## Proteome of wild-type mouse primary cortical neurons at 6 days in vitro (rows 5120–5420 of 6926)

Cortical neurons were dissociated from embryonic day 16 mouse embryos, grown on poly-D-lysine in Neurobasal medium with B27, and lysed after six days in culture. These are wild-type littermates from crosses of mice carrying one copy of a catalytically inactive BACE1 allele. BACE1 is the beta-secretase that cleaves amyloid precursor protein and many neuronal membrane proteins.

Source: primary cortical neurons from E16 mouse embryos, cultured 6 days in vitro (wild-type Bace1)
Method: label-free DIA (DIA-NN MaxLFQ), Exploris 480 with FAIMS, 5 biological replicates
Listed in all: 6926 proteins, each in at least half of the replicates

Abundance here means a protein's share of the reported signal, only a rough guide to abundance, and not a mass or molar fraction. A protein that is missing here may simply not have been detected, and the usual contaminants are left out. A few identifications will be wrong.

Gene,Share (ppm),Found in
Ccnyl1,9.6,5/5
Bltp1,9.6,5/5
Dph7,9.5,5/5
Mef2c,9.5,5/5
Pcif1,9.5,5/5
Slc39a11,9.5,5/5
Anapc11,9.5,5/5
Map4k3,9.5,5/5
Phf6,9.5,5/5
Polr3a,9.5,5/5
Eef1akmt2,9.5,5/5
Pter,9.5,3/5
Selenok,9.5,5/5
Pex16,9.5,5/5
Gprasp1,9.5,5/5
Tmem163,9.5,5/5
Ift122,9.5,5/5
Nol6,9.4,5/5
Lmo1,9.4,4/5
Pde4b,9.4,5/5
Noa1,9.4,5/5
Tecpr2,9.4,5/5
Rfc3,9.4,5/5
Spats2,9.4,5/5
Map2k7,9.4,5/5
Ranbp6,9.4,5/5
Nars2,9.4,5/5
Tbc1d5,9.4,5/5
Mocs3,9.4,5/5
Nudt19,9.4,5/5
Sdc2,9.4,4/5
Calcoco1,9.4,5/5
Pex13,9.4,5/5
Adra2a,9.4,5/5
Olfm2,9.4,5/5
Tarbp2,9.3,5/5
Ksr2,9.3,5/5
Scg5,9.3,5/5
Sphkap,9.3,5/5
Cdh6,9.3,5/5
Mpc1,9.3,5/5
Bpgm,9.3,5/5
Sulf2,9.3,5/5
Dcp2,9.2,5/5
Pals1,9.2,4/5
Rbm15b,9.2,5/5
Syt7,9.2,5/5
Eepd1,9.2,5/5
Cep41,9.2,5/5
Dimt1,9.2,5/5
Srebf2,9.2,5/5
Zer1,9.2,5/5
Alg3,9.2,5/5
Fbxo42,9.2,5/5
Wdr59,9.2,5/5
Thada,9.2,5/5
Fdx2,9.1,5/5
Necap2,9.1,5/5
Gorab,9.1,5/5
Ipo8,9.1,5/5
Numb,9.1,5/5
Abhd14a,9.1,5/5
Mrpl10,9.1,5/5
Scap,9.1,5/5
Abcd1,9.1,5/5
Kank2,9.1,3/5
Kctd17,9.1,5/5
Scd1,9.1,5/5
Slc6a8,9.1,5/5
Phlpp1,9.1,5/5
Ampd3,9.1,5/5
Plch2,9.1,5/5
Pgbd5,9.1,5/5
Mrps18c,9.1,3/5
Tax1bp1,9.1,5/5
Megf8,9.1,5/5
Ferry3,9.1,5/5
Tmem70,9,4/5
Pnck,9,5/5
Slc30a7,9,5/5
Lipe,9,4/5
Rab22a,9,5/5
Ankrd52,9,5/5
Ptprg,9,5/5
Triap1,9,5/5
Golga4,9,5/5
Lmbrd1,9,5/5
Abca1,9,5/5
Uhrf2,9,5/5
Selenoo,9,5/5
Scn3a/Scn2a,9,5/5
Rsl1d1,9,5/5
Aatf,9,5/5
Q80WR5,9,3/5
Arhgef26,9,5/5
Mrpl40,9,5/5
Yeats4,8.9,5/5
Gfra2,8.9,5/5
Znf608,8.9,5/5
Grik2,8.9,5/5
Flrt3,8.9,5/5
Luzp1,8.9,5/5
Arhgdib,8.9,5/5
Parp12,8.9,5/5
Ppat,8.9,5/5
Csad,8.9,5/5
Osbpl3,8.9,5/5
Tmem135,8.9,5/5
Acot2,8.9,5/5
Elapor1,8.9,5/5
Dohh,8.9,5/5
Commd4,8.9,5/5
N4bp1,8.9,5/5
Dkc1,8.9,5/5
Cux1,8.8,5/5
Prickle2,8.8,4/5
Lias,8.8,5/5
Lrp6,8.8,5/5
Med25,8.8,5/5
Ano6,8.8,5/5
Parg,8.8,5/5
Brd1,8.8,5/5
Dennd4c,8.8,5/5
Bag4,8.8,5/5
Ncoa2,8.8,5/5
Nmnat1,8.8,5/5
Zgpat,8.8,5/5
Rab11fip2,8.8,5/5
Lrch1,8.8,4/5
Nek6,8.8,5/5
Sobp,8.7,5/5
Lrp11,8.7,5/5
Mettl1,8.7,5/5
Pomp,8.7,5/5
Pank4,8.7,5/5
Abhd17a,8.7,5/5
Bsdc1,8.7,5/5
Ttc9b,8.7,5/5
Phactr4,8.7,5/5
Eeig2,8.7,5/5
Tmem209,8.7,5/5
Smap,8.7,5/5
Tbp,8.7,5/5
Mrpl28,8.7,5/5
Dact3,8.7,5/5
Arhgap26,8.7,5/5
Zswim8,8.7,5/5
Ilvbl,8.7,5/5
Samd14,8.7,5/5
Mkrn2,8.7,5/5
Ccdc88c,8.6,5/5
Ccm2,8.6,5/5
Bfar,8.6,5/5
Armc9,8.6,5/5
Mblac1,8.6,5/5
Tut7,8.6,5/5
Pnpla6,8.6,5/5
Thtpa,8.6,5/5
Bbs1,8.6,5/5
Rcor1,8.6,5/5
Fn1,8.6,5/5
Tpm2,8.6,5/5
Npepl1,8.6,5/5
Appbp2,8.6,5/5
Becn1,8.6,5/5
Pnkd,8.6,5/5
Ccdc186,8.6,5/5
Prr12,8.6,5/5
Tbc1d12,8.6,5/5
Znf414,8.6,5/5
Mast2,8.6,5/5
Wwc1,8.6,5/5
Wnk3,8.5,5/5
Cbfa2t3/Cbfa2t2/Runx1t1,8.5,5/5
Sez6,8.5,5/5
Dhx38,8.5,5/5
Thsd7a,8.5,5/5
Slc35b1,8.5,5/5
Tmed3,8.5,5/5
Agfg2,8.5,5/5
Epha3,8.5,5/5
Sec14l1,8.5,5/5
Heatr1,8.5,5/5
Znf771,8.5,5/5
Znf24,8.5,5/5
TMEM229B,8.5,5/5
Tmcc1,8.5,5/5
Faim,8.5,5/5
Timm21,8.5,5/5
Ppp2r2b,8.5,5/5
Cdc34,8.5,5/5
Crebbp,8.5,5/5
Smg7,8.4,5/5
Mical1,8.4,5/5
Sh2b2,8.4,5/5
Taf5l,8.4,5/5
Fzd2,8.4,4/5
Ddhd2,8.4,5/5
Engase,8.4,5/5
Cnpy4,8.4,5/5
Ndc80,8.3,3/5
Usp38,8.3,5/5
Msl1,8.3,5/5
Sema4f,8.3,5/5
Ift70a1/Ift70b,8.3,5/5
Ssna1,8.3,5/5
Pkp4,8.3,5/5
Ncor2,8.3,5/5
Dgkh,8.3,5/5
Arfrp1,8.3,5/5
Ift74,8.3,5/5
Sap30l,8.3,5/5
Mapk8ip2,8.3,5/5
Msantd2,8.3,5/5
Nsmce3,8.3,5/5
Snx10,8.3,5/5
Rcbtb1,8.3,5/5
Mrpl9,8.3,5/5
Tent4b,8.3,5/5
Cblb,8.3,5/5
Sars2,8.3,5/5
Rrp12,8.3,5/5
Gnptg,8.3,5/5
Bbc3,8.2,5/5
Ciz1,8.2,5/5
Rgs3,8.2,5/5
Snx24,8.2,5/5
Ppp2r5a,8.2,5/5
Parl,8.2,5/5
Sc5d,8.2,5/5
Ppif,8.2,5/5
Scrn3,8.2,5/5
Clp1,8.2,5/5
Rnf181,8.2,5/5
Tmem68,8.2,5/5
Itm2c,8.2,5/5
Tbcel,8.2,4/5
Cx3cl1,8.2,5/5
Slc35a1,8.2,5/5
Trmt6,8.1,5/5
B4galnt1,8.1,5/5
Afap1l2,8.1,5/5
Ece1,8.1,5/5
Dab1,8.1,5/5
Nek7,8.1,4/5
Fahd1,8.1,5/5
Sh3rf1,8.1,5/5
Ltv1,8.1,5/5
Sox5,8.1,5/5
Ercc1,8.1,5/5
Pan2,8.1,5/5
Usp30,8.1,5/5
Angel2,8.1,5/5
Mterf2,8,5/5
Lsm5,8,5/5
Tbc1d19,8,4/5
Ddx20,8,5/5
Gtf2a1,8,3/5
Eml6,8,4/5
Haus6,8,4/5
Tm2d1,8,5/5
Slc4a10,8,5/5
Fchsd1,8,5/5
Ints4,8,5/5
Ccnt2,8,5/5
Pou3f2/Pou3f3/Pou3f4,8,5/5
Nle1,8,5/5
Dennd5a,8,5/5
Ints12,8,5/5
Polr3h,8,5/5
Pkig,8,4/5
Tdp1,8,5/5
Ttc28,8,5/5
Grin2b,8,5/5
Dusp8,8,5/5
Ercc3,7.9,5/5
Tmem231,7.9,5/5
Znf629,7.9,5/5
Med9,7.9,5/5
Tasor,7.9,5/5
Col12a1,7.9,5/5
Utp3,7.9,5/5
Abca2,7.9,5/5
Enpp5,7.9,5/5
Itga1,7.9,5/5
Map3k12,7.9,5/5
Ints14,7.9,5/5
Dennd5b,7.9,5/5
Ptp4a2,7.8,5/5
Clns1a,7.8,5/5
Alkbh5,7.8,5/5
Qtrt2,7.8,5/5
Pomk,7.8,5/5
Scaf1,7.8,5/5
Cacnb3,7.8,5/5
Cacna1b,7.8,5/5
Wwc2,7.8,4/5
Stk25,7.8,5/5
Ap4b1,7.8,5/5
Amacr,7.8,5/5
Cebpz,7.8,5/5